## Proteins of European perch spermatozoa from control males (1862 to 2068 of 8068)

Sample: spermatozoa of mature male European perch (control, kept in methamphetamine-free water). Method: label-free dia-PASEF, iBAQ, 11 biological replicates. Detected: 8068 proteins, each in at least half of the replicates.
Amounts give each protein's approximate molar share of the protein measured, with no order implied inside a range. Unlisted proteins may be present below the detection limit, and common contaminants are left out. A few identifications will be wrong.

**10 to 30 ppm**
Ubiquinone biosynthesis O-methyltransferase, mitochondrial (COQ3); Cadherin Y-type LIR-motif domain-containing protein (EPR50_G00000660); FYVE-type domain-containing protein (EPR50_G00005840); WD repeat-containing protein 93 (EPR50_G00006830); Calpain-2 catalytic subunit (EPR50_G00010100); PH domain-containing protein (EPR50_G00016170); Heterochromatin protein 1-binding protein 3 (EPR50_G00035750); Tubby C-terminal domain-containing protein (EPR50_G00036220); Glycosyl transferase family 1 domain-containing protein (EPR50_G00048330); Signal recognition particle 19 kDa protein (EPR50_G00049160); Septin (EPR50_G00052800); Rho guanine nucleotide exchange factor 28-like (EPR50_G00053050); 4Fe-4S ferredoxin-type domain-containing protein (EPR50_G00054360); Natterin-3-like (EPR50_G00055320); Alpha/beta hydrolase domain-containing protein 17B (EPR50_G00056170); IF rod domain-containing protein (EPR50_G00059300); Protein kinase domain-containing protein (EPR50_G00082670); Dynein axonemal assembly factor 4 (EPR50_G00084820); Uncharacterized protein (EPR50_G00084870); Adenosine deaminase domain-containing protein (EPR50_G00087410); SAM domain-containing protein (EPR50_G00089820); PX domain-containing protein (EPR50_G00090700); SEFIR domain-containing protein (EPR50_G00094160); Glomulin (EPR50_G00096200); Epidermal growth factor receptor pathway substrate 15 (EPR50_G00096530); Alpha-1,3-mannosyl-glycoprotein 4-beta-N-acetylglucosaminyltransferase B (EPR50_G00104520); UBX domain-containing protein (EPR50_G00107210); Coiled-coil domain-containing protein 148 (EPR50_G00118740).
Uncharacterized protein (EPR50_G00123060); Exosome complex component RRP41 (EPR50_G00126030); Nucleoprotein TPR (EPR50_G00131010); Major facilitator superfamily (MFS) profile domain-containing protein (EPR50_G00131200); DUF4806 domain-containing protein (EPR50_G00133280); Gamma-aminobutyric acid receptor subunit alpha-3 (EPR50_G00135780); Homeobox domain-containing protein (EPR50_G00142190); beta-galactoside alpha-(2,6)-sialyltransferase (EPR50_G00143440); Ig-like domain-containing protein (EPR50_G00145550); Tubulin-specific chaperone D (EPR50_G00158420); Family with sequence similarity 117 member Aa (EPR50_G00160950); BTB domain-containing protein (EPR50_G00161510); ribonuclease H (EPR50_G00164010); Golgin subfamily A member 6-like protein 22 (EPR50_G00165620); Uncharacterized protein (EPR50_G00166250); Potassium channel domain-containing protein (EPR50_G00177150); Uncharacterized protein (EPR50_G00185490); Echinoderm microtubule-associated protein-like 1 (EPR50_G00186270); DM10 domain-containing protein (EPR50_G00189060); BZIP domain-containing protein (EPR50_G00191670); C2H2-type domain-containing protein (EPR50_G00194740); Arf-GAP domain-containing protein (EPR50_G00197050); DUF4200 domain-containing protein (EPR50_G00204380); PH domain-containing protein (EPR50_G00210390); Centrosomal protein of 131 kDa (EPR50_G00210480); Uncharacterized protein (EPR50_G00211980); Dynein regulatory complex subunit 7 (EPR50_G00222350); choline-phosphate cytidylyltransferase (EPR50_G00223620).
G-protein coupled receptors family 3 profile domain-containing protein (EPR50_G00226490); LIM zinc-binding domain-containing protein (EPR50_G00227670); L-serine deaminase (EPR50_G00232640); LARGE xylosyl- and glucuronyltransferase 1 (EPR50_G00234990); Tubulin alpha chain (EPR50_G00236130); Interleukin-12 subunit beta (IL12B); Lon protease homolog, mitochondrial (LONP1); NADPH-dependent diflavin oxidoreductase 1 (NDOR1); Dynein regulatory complex subunit 4 (PFLUV_G00001260); Cell division control protein (PFLUV_G00002500); Hexosyltransferase (PFLUV_G00003910); Patatin-like phospholipase domain containing 6 (PFLUV_G00006600); Sodium/calcium exchanger membrane region domain-containing protein (PFLUV_G00006720); [histone H3]-trimethyl-L-lysine(9) demethylase (PFLUV_G00008600); Fibrinogen C-terminal domain-containing protein (PFLUV_G00011510); BMERB domain-containing protein (PFLUV_G00012040); PIPK domain-containing protein (PFLUV_G00012510); Large ribosomal subunit protein eL33 (PFLUV_G00015790); BTB domain-containing protein (PFLUV_G00016730); Ribosome maturation protein SBDS (PFLUV_G00017580); Solute carrier family 25 member 36 (PFLUV_G00018880); Uncharacterized protein (PFLUV_G00022750); Protein kinase domain-containing protein (PFLUV_G00026490); Plakophilin 3b (PFLUV_G00027780); Uncharacterized protein (PFLUV_G00030340); Small monomeric GTPase (PFLUV_G00033760); Atos homolog protein A (PFLUV_G00034760); Deacetylase sirtuin-type domain-containing protein (PFLUV_G00036480).
SEFIR domain-containing protein (PFLUV_G00038360); Zinc finger C2H2 LYAR-type domain-containing protein (PFLUV_G00040930); Receptor-type tyrosine-protein phosphatase alpha (PFLUV_G00041010); E2 ubiquitin-conjugating enzyme (PFLUV_G00041900); Transmembrane protein 43 (PFLUV_G00044550); High mobility group protein HMGI-C (PFLUV_G00045910); NADP-dependent oxidoreductase domain-containing protein (PFLUV_G00046430); Uncharacterized protein (PFLUV_G00050630); DUF4708 domain-containing protein (PFLUV_G00052850); Monocarboxylate transporter 1 (PFLUV_G00053260); Peptidase S1 domain-containing protein (PFLUV_G00054170); Uncharacterized protein (PFLUV_G00056260); Eukaryotic translation initiation factor 2D (PFLUV_G00056970); YTH domain-containing family protein (PFLUV_G00057280); DH domain-containing protein (PFLUV_G00057880); Ladinin (PFLUV_G00058080); Protein LZIC (PFLUV_G00059900); UBR-type domain-containing protein (PFLUV_G00060590); Protein-S-isoprenylcysteine O-methyltransferase (PFLUV_G00063550); J domain-containing protein (PFLUV_G00069750); Clu domain-containing protein (PFLUV_G00069810); Sm domain-containing protein (PFLUV_G00072280); DNA polymerase (PFLUV_G00072890); Uncharacterized protein (PFLUV_G00075610); Transmembrane channel-like protein (PFLUV_G00076990); Polyadenylate-binding protein (PFLUV_G00078250); Peptidase M20 dimerisation domain-containing protein (PFLUV_G00079800); HAP1 N-terminal domain-containing protein (PFLUV_G00081570).
non-specific serine/threonine protein kinase (PFLUV_G00082040); Uncharacterized protein (PFLUV_G00084940); threonine--tRNA ligase (PFLUV_G00085560); Splicing factor U2AF subunit (PFLUV_G00086120); Ig-like domain-containing protein (PFLUV_G00087620); Enoyl-[acyl-carrier-protein] reductase, mitochondrial (PFLUV_G00087800); HMG box domain-containing protein (PFLUV_G00095250); Chromo domain-containing protein (PFLUV_G00098400); Myosin tail domain-containing protein (PFLUV_G00099040); PHD-type domain-containing protein (PFLUV_G00099820); LEM domain-containing protein (PFLUV_G00099900); Tyrosine--tRNA ligase (PFLUV_G00100520); RING-type domain-containing protein (PFLUV_G00103380); Phosphoglucomutase-1 (PFLUV_G00107820); non-specific serine/threonine protein kinase (PFLUV_G00109010); Sm domain-containing protein (PFLUV_G00110250); Tr-type G domain-containing protein (PFLUV_G00112080); UBX domain-containing protein (PFLUV_G00112710); PurE domain-containing protein (PFLUV_G00114940); SLAIN motif family member 2 (PFLUV_G00115220); Gamma-aminobutyric acid receptor subunit alpha-5 (PFLUV_G00115820); Centrosomal protein Cep63/Deup1 N-terminal domain-containing protein (PFLUV_G00116080); Protein FAM199X (PFLUV_G00117380); Dual specificity protein phosphatase (PFLUV_G00120960); Homeobox domain-containing protein (PFLUV_G00124770); Securin (PFLUV_G00125440); FAST kinase leucine-rich domain-containing protein (PFLUV_G00127980); Pancreas transcription factor 1 subunit alpha (PFLUV_G00129940).
Acyl-CoA thioesterase 11 (PFLUV_G00130000); SH2 domain-containing protein (PFLUV_G00131640); protein-tyrosine-phosphatase (PFLUV_G00133550); Leucine-rich repeat and coiled-coil domain-containing protein 1 (PFLUV_G00134170); BHLH domain-containing protein (PFLUV_G00136500); G-protein-signaling modulator 2 (PFLUV_G00137010); Gypsy retrotransposon integrase-like protein 1 (PFLUV_G00139860); Homeobox protein engrailed-like (PFLUV_G00141380); Tripartite motif-containing protein 54 (PFLUV_G00141530); Nucleoside diphosphate kinase B (PFLUV_G00144050); Renin receptor (PFLUV_G00147170); Pre-mRNA-splicing factor CWC22 homolog (PFLUV_G00147780); Ig-like domain-containing protein (PFLUV_G00148330); Uncharacterized protein (PFLUV_G00151690); non-specific serine/threonine protein kinase (PFLUV_G00153330); Prolyl endopeptidase (PFLUV_G00158070); Meiosis 1 arrest protein (PFLUV_G00164260); non-specific serine/threonine protein kinase (PFLUV_G00164380); Uncharacterized protein (PFLUV_G00164790); ASD2 domain-containing protein (PFLUV_G00168120); TGF-beta family profile domain-containing protein (PFLUV_G00168140); DAGKc domain-containing protein (PFLUV_G00174610); Dynamin N-terminal domain-containing protein (PFLUV_G00176630); AIG1-type G domain-containing protein (PFLUV_G00184110); Peptidase A2 domain-containing protein (PFLUV_G00184520); Calpain catalytic domain-containing protein (PFLUV_G00188570); Transcription elongation factor spt6 (PFLUV_G00190830); WD repeat-containing protein 44 (PFLUV_G00192840).
Spliceosome-associated protein CWC15 homolog (PFLUV_G00193510); Neuferricin (PFLUV_G00195190); Lung adenoma susceptibility protein 2 (PFLUV_G00197720); Annexin (PFLUV_G00198880); Transmembrane channel-like protein (PFLUV_G00198890); AKNA domain-containing protein (PFLUV_G00199100); Annexin (PFLUV_G00200500); SH3 domain-containing protein (PFLUV_G00200900); Bromo domain-containing protein (PFLUV_G00201950); C2 domain-containing protein (PFLUV_G00205800); Protein-L-isoaspartate(D-aspartate) O-methyltransferase (PFLUV_G00215750); Uncharacterized protein (PFLUV_G00219080); Cilia- and flagella-associated protein 36 (PFLUV_G00221130); Serologically defined colon cancer antigen 8 (PFLUV_G00221390); Coiled-coil domain-containing protein 6 (PFLUV_G00221790); BAG family molecular chaperone regulator 3 (PFLUV_G00225870); Pterin-4-alpha-carbinolamine dehydratase (PFLUV_G00225940); Tetratricopeptide repeat protein 7 N-terminal domain-containing protein (PFLUV_G00226320); GDNF/GAS1 domain-containing protein (PFLUV_G00229130); DDB1- and CUL4-associated factor 10 (PFLUV_G00229380); Glutamate receptor (PFLUV_G00231100); Mitochondrial ribonuclease P catalytic subunit (PFLUV_G00236200); Gamma-aminobutyric acid receptor subunit gamma-1 (PFLUV_G00237110); CCHC-type domain-containing protein (PFLUV_G00237600); IRG-type G domain-containing protein (PFLUV_G00238770); Uncharacterized protein (PFLUV_G00239810); Choline O-acetyltransferase (PFLUV_G00242230); ADP-ribosylarginine hydrolase (PFLUV_G00243830).
Uncharacterized protein (PFLUV_G00244390); Threonyl/alanyl tRNA synthetase SAD domain-containing protein (PFLUV_G00245390); G-protein coupled receptors family 1 profile domain-containing protein (PFLUV_G00260140); Aspartic peptidase DDI1-type domain-containing protein (PFLUV_G00262740); Plakophilin 2 (PFLUV_G00264820); Protein phosphatase 1H (PFLUV_G00265670); Small ribosomal subunit protein mS33 (PFLUV_G00268350); B30.2/SPRY domain-containing protein (PFLUV_G00277040); C2H2-type domain-containing protein (PFLUV_G00277680); Rho guanine nucleotide exchange factor (GEF) 40 (PFLUV_G00278020); C-type lectin domain-containing protein (PFLUV_G00278270).